**LOC106604696 Saxitoxin and tetrodotoxin-binding protein 2-like, Salmo salar**

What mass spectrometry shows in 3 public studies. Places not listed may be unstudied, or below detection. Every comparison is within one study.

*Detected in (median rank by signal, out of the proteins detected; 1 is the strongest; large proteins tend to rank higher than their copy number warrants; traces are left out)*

- blood serum | rank 150 of 440 (1 study)
- blood plasma | rank 220 of 370 (1 study)
- pituitary gland | rank 3100 of 9400 (1 study)
- medulla oblongata | rank 3900 of 9100 (1 study)
- telencephalon | rank 4400 of 9700 (1 study)
- cerebellum | rank 5400 of 9300 (1 study)
- optic tectum | rank 6000 of 9400 (1 study)